**Tm9sf2, Transmembrane 9 superfamily member 2, Mus musculus (entries 1 to 199 of 399)**

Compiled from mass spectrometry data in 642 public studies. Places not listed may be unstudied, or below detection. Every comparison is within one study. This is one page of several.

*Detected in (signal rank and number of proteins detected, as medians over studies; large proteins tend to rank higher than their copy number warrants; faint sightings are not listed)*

intestinal epithelial cells [rank 160 of 7300 (1 study)]
intestinal crypt (Paneth cell-enriched) [rank 91 of 1000 (1 study)]
colon epithelium (Mus musculus with Citrobacter rodentium) [rank 250 of 6300 (1 study)]
colon epithelial cells [rank 230 of 4700 (5 studies, 71 to 2400)]
proximal colon [rank 270 of 5900 (1 study)]
intestinal villus [rank 120 of 1000 (1 study)]
large intestine [rank 410 of 7300 (1 study)]
sublingual gland [rank 300 of 3900 (1 study)]
distal colon [rank 410 of 6000 (1 study)]
small intestine epithelium [rank 360 of 4200 (2 studies, 270 to 440)]
colon (Mus musculus with Citrobacter rodentium) [rank 480 of 4700 (1 study)]
mini-oocytes [rank 550 of 6000 (1 study)]
late 2-cell embryo [rank 520 of 5200 (2 studies, 450 to 600)]
gastric epithelial cells [rank 500 of 4400 (1 study)]
liver-recruited macrophages [rank 520 of 4600 (1 study)]
MII oocytes [rank 490 of 3800 (4 studies, 370 to 560)]
forebrain excitatory neurons [rank 550 of 4700 (1 study)]
Paneth cells [rank 550 of 4600 (1 study)]
late 1-cell embryo [rank 610 of 5200 (2 studies, 500 to 730)]
small intestine [rank 660 of 6000 (2 studies, 640 to 670)]
Paneth cells (Mus musculus with Salmonella enterica) [rank 580 of 4600 (1 study)]
germinal vesicle oocytes [rank 530 of 3800 (2 studies, 330 to 740)]
macrophages [rank 640 of 5500 (2 studies, 630 to 660)]
liver sinusoidal endothelial cells [rank 720 of 6500 (1 study)]
colon [rank 520 of 3300 (12 studies, middle half 340 to 620)]
submandibular gland [rank 570 of 3900 (1 study)]
brain endothelial cells [rank 600 of 4300 (5 studies, 460 to 850)]
round spermatids [rank 730 of 6100 (2 studies, 550 to 900)]
cancer-associated fibroblasts [rank 710 of 5500 (1 study)]
cecum [rank 630 of 4200 (1 study)]
jejunum [rank 750 of 5400 (3 studies, 610 to 1100)]
ileum [rank 610 of 3600 (2 studies, 590 to 630)]
oocytes and preimplantation embryos [rank 530 of 2600 (1 study)]
splenic red pulp macrophages [rank 830 of 6400 (1 study)]
calvarial osteoblasts [rank 780 of 4800 (1 study)]
lymph node fibroblastic reticular cells [rank 600 of 2800 (1 study)]
pancreas [rank 970 of 7000 (3 studies, 550 to 1100)]
2-cell embryo [rank 500 of 1800 (2 studies, 370 to 640)]
IMG microglial cells [rank 1100 of 7700 (2 studies, 820 to 1300)]
bone marrow inflammatory monocytes [rank 1000 of 6700 (1 study)]
pancreatic islets [rank 910 of 5500 (7 studies, 400 to 1500)]
gonadal white adipocytes [rank 1100 of 7600 (1 study)]
dorsal root ganglion [rank 1100 of 7900 (3 studies, 950 to 1400)]
glomerular endothelial cells [rank 800 of 4000 (1 study)]
lung fibroblasts [rank 1100 of 7100 (1 study)]
TtT/GF cells [rank 580 of 2000 (1 study)]
astrocytes [rank 1100 of 6800 (2 studies, 760 to 1400)]
oocytes [rank 600 of 2000 (7 studies, 220 to 640)]
intestinal organoids [rank 910 of 4600 (3 studies, 860 to 1000)]
colonic mucus [rank 530 of 1500 (1 study)]
1-cell embryo [rank 620 of 2000 (2 studies, 540 to 690)]
feces (microbial community with Mus musculus) [rank 380 of 750 (1 study)]
sperm [rank 890 of 4200 (3 studies, 220 to 1800)]
full-grown oocytes [rank 780 of 3200 (2 studies, 460 to 1100)]
mesangial cells [rank 820 of 3500 (1 study)]
MEF cells [rank 1000 of 5100 (1 study)]
MIN6 cells [rank 1100 of 5600 (2 studies, 1000 to 1100)]
cultured microglia [rank 1200 of 7000 (1 study)]
J774A.1 cells [rank 1100 of 5900 (1 study)]
4-cell embryo [rank 610 of 1700 (4 studies, 490 to 800)]
pericytes [rank 1000 of 5000 (1 study)]
stomach [rank 1300 of 7700 (3 studies, 820 to 1500)]
forebrain [rank 1300 of 7600 (1 study)]
kidney glomerulus [rank 1400 of 8800 (1 study)]
spinal cord macrophages [rank 1400 of 8400 (1 study)]
superior mesenteric artery [rank 750 of 2400 (1 study)]
mIMCD3 cells [rank 1100 of 5400 (1 study)]
peritoneal macrophages [rank 1300 of 6800 (1 study)]
lineage-negative bone marrow cells [rank 990 of 4000 (1 study)]
AML12 cells [rank 1000 of 4100 (3 studies, 800 to 1400)]
activated CD4+ T cells [rank 1100 of 4600 (2 studies, 750 to 1400)]
pancreatic ductal adenocarcinoma xenograft (Homo sapiens with Mus musculus) [rank 840 of 2800 (1 study)]
cortical GFP-negative cells [rank 1000 of 3900 (2 studies, 860 to 1200)]
liver endothelial cells [rank 1000 of 4100 (1 study)]
B16-F10 cells [rank 1400 of 7400 (1 study)]
hepatoma cells [rank 1500 of 8600 (1 study)]
nucleus pulposus [rank 1100 of 4300 (1 study)]
activated B cells [rank 1400 of 7800 (2 studies, 1300 to 1600)]
muscle satellite cells [rank 870 of 2700 (1 study)]
intestinal smooth muscle [rank 520 of 960 (1 study)]
8-cell embryo [rank 730 of 1900 (4 studies, 660 to 740)]
MutuDC cells [rank 1300 of 6400 (1 study)]
lung tumor [rank 1200 of 5500 (1 study)]
ileum (Mus musculus with Schistosoma mansoni) [rank 550 of 1100 (1 study)]
mixed forebrain culture [rank 970 of 3300 (1 study)]
gonadal white adipose tissue [rank 550 of 1000 (1 study)]
leukemia stem cells [rank 1300 of 6100 (2 studies, 1100 to 1600)]
metaphase II oocytes [rank 700 of 1600 (1 study)]
cortical thymic epithelial cells [rank 930 of 2900 (1 study)]
cultured hippocampal neurons [rank 1100 of 4400 (1 study)]
AML cells [rank 1300 of 5600 (1 study)]
thoracic aorta [rank 1500 of 7900 (1 study)]
marginal zone B cells [rank 1200 of 4900 (1 study)]
splenic marginal zone B cells [rank 1200 of 4900 (1 study)]
cortico-hippocampal neurons [rank 1100 of 3800 (1 study)]
small cell lung cancer cells [rank 1300 of 5700 (1 study)]
bone marrow-derived macrophages [rank 1400 of 6100 (9 studies, middle half 1200 to 1500)]
alveolar type 2 cells [rank 1100 of 3700 (1 study)]
prostate [rank 990 of 3100 (2 studies, 820 to 1200)]
spermatogonia [rank 1400 of 5900 (2 studies, 1300 to 1500)]
morula [rank 880 of 2400 (4 studies, 680 to 1000)]
hippocampal neurons [rank 1500 of 7300 (2 studies, 1500 to 1600)]
bone marrow [rank 1400 of 6200 (3 studies, 540 to 1500)]
tenocytes [rank 1400 of 6200 (1 study)]
colon enterocytes [rank 700 of 1500 (1 study)]
RAW264.7 cells [rank 1300 of 5100 (4 studies, 1200 to 1900)]
B cells [rank 1400 of 6000 (3 studies, 1300 to 1800)]
hematopoietic progenitor cells [rank 1500 of 6600 (1 study)]
testis [rank 1400 of 5500 (8 studies, middle half 1200 to 1600)]
cortical astrocytes [rank 1500 of 6500 (1 study)]
bone marrow neutrophils [rank 1200 of 4000 (3 studies, 1200 to 1600)]
kidney [rank 1400 of 5100 (25 studies, middle half 1100 to 1700)]
tail tendon [rank 910 of 2300 (1 study)]
lacrimal gland [rank 720 of 1500 (1 study)]
N9 microglia [rank 1500 of 6300 (1 study)]
primary neurons [rank 1800 of 9200 (1 study)]
glomeruli [rank 1900 of 9700 (1 study)]
ovary [rank 1600 of 6900 (2 studies)]
pancreatic epithelial cells [rank 1400 of 5400 (1 study)]
BV-2 cells [rank 1500 of 6000 (5 studies, 1200 to 3100)]
γδT17 cells [rank 1500 of 6100 (1 study)]
cerebral microvessels [rank 930 of 2300 (1 study)]
spleen B cells [rank 1500 of 5900 (2 studies, 1300 to 1700)]
microglia [rank 1500 of 5600 (10 studies, middle half 960 to 1600)]
paw skin [rank 1600 of 6900 (2 studies, 1200 to 2000)]
cortical cultures [rank 1300 of 4200 (1 study)]
Ba/F3 cells [rank 1400 of 4900 (3 studies, 1400 to 1500)]
immortalized bone marrow-derived macrophages [rank 1400 of 4800 (4 studies, 630 to 2400)]
lung [rank 1500 of 5700 (18 studies, middle half 1200 to 2200)]
cytotoxic T cells [rank 1600 of 6600 (5 studies, 1400 to 1900)]
thymus [rank 1800 of 7800 (3 studies, 1100 to 2800)]
spleen [rank 1600 of 6600 (11 studies, middle half 1200 to 1900)]
spinal cord neural stem cells [rank 1500 of 5400 (1 study)]
natural killer cells [rank 1400 of 4600 (2 studies, 980 to 1800)]
Hoxb8-derived macrophages [rank 1500 of 5100 (2 studies, 1100 to 1800)]
blastocyst [rank 1500 of 5100 (2 studies, 1400 to 1500)]
somites [rank 1800 of 7500 (1 study)]
posterior presomitic mesoderm [rank 1800 of 7400 (1 study)]
osteoclasts [rank 1200 of 3400 (1 study)]
embryonic fibroblasts [rank 1500 of 5000 (23 studies, middle half 1000 to 1800)]
preosteoclasts [rank 1600 of 5600 (1 study)]
intestine [rank 1600 of 6000 (4 studies, 940 to 2400)]
skin fibroblasts [rank 1500 of 5400 (1 study)]
cardiac outflow tract [rank 1700 of 6200 (1 study)]
retina [rank 1400 of 4400 (13 studies, middle half 1200 to 1900)]
bone marrow monocytes [rank 1300 of 4100 (1 study)]
epididymal white adipose tissue [rank 1600 of 5500 (4 studies, 940 to 2500)]
Hoxb8-FL cells [rank 1100 of 2600 (1 study)]
bone marrow pro/pre-B cells [rank 1400 of 4200 (1 study)]
CD8+ T cells [rank 1700 of 6700 (11 studies, middle half 1400 to 2000)]
visceral adipose tissue [rank 2000 of 8700 (1 study)]
mast cells [rank 1700 of 6600 (1 study)]
C2C12 cells [rank 1700 of 6100 (2 studies, 1500 to 1800)]
bEnd.3 cells [rank 1600 of 5300 (2 studies, 1000 to 2100)]
Neuro-2a cells [rank 1800 of 6900 (3 studies)]
diaphragm [rank 1700 of 6100 (1 study)]
T cells [rank 1700 of 6100 (3 studies, 1200 to 2400)]
skin [rank 1600 of 5500 (2 studies, 1500 to 1800)]
left atrium [rank 1600 of 5300 (2 studies, 1000 to 2200)]
T-cell blasts [rank 1400 of 4100 (1 study)]
spinal cord stem cell cultures [rank 1500 of 4900 (1 study)]
colon absorptive progenitor cells [rank 900 of 1600 (1 study)]
podocytes [rank 1600 of 5500 (2 studies, 560 to 2700)]
neural retina [rank 1700 of 6200 (2 studies, 1600 to 1900)]
spermatocytes [rank 1800 of 7000 (1 study)]
subcutaneous adipose tissue [rank 2100 of 8700 (1 study)]
thalamus [rank 2100 of 8800 (1 study)]
cerebellum [rank 1800 of 6600 (5 studies, 1300 to 2200)]
corpus callosum [rank 1600 of 5100 (2 studies, 480 to 2700)]
hepatocytes [rank 1800 of 6600 (3 studies, 1100 to 2200)]
cardiomyocytes [rank 1400 of 3900 (2 studies, 860 to 2000)]
blood myeloid cells [rank 1700 of 6000 (1 study)]
fibroblasts [rank 1800 of 6400 (2 studies, 1100 to 2500)]
heart left ventricle [rank 1500 of 4200 (5 studies, 1300 to 2700)]
aorta [rank 1500 of 4600 (2 studies, 1200 to 1900)]
naive CD8+ T cells [rank 1600 of 4700 (2 studies, 990 to 2100)]
hippocampal CA pyramidal cell layer [rank 1400 of 3800 (1 study)]
NSC-34 cells [rank 1800 of 6300 (1 study)]
embryo head [rank 2000 of 7400 (1 study)]
anterior presomitic mesoderm [rank 2000 of 7500 (1 study)]
alveolar macrophages [rank 1500 of 4000 (1 study)]
muscle stem cells [rank 1800 of 5900 (2 studies, 1600 to 1900)]
C2C12 myotubes [rank 1400 of 3700 (4 studies, 960 to 1500)]
peritoneal mast cells [rank 1600 of 4700 (1 study)]
peritoneal exudate cells [rank 1600 of 4700 (1 study)]
activated splenocytes [rank 1700 of 5000 (1 study)]
embryo [rank 1700 of 5400 (2 studies, 1500 to 2000)]
gonadal adipose tissue [rank 1900 of 6400 (1 study)]
Purkinje cells [rank 1200 of 2600 (1 study)]
blood progenitor cells [rank 2200 of 8300 (1 study)]
embryonic cerebral cortex [rank 1900 of 6200 (2 studies, 1300 to 2500)]
neural stem cells [rank 1500 of 4000 (3 studies, 1100 to 1600)]
left ventricle [rank 1700 of 4900 (4 studies, 960 to 2700)]
NCU10K cells [rank 1500 of 3600 (1 study)]
bone marrow-derived dendritic cells [rank 1300 of 2900 (2 studies, 1300 to 1400)]
retinal progenitor cells [rank 1700 of 4700 (1 study)]
cerebral cortex [rank 2000 of 6300 (11 studies, middle half 1900 to 2100)]
immortalized macrophages [rank 1700 of 4900 (1 study)]
cortex [rank 1800 of 5400 (2 studies, 1200 to 2500)]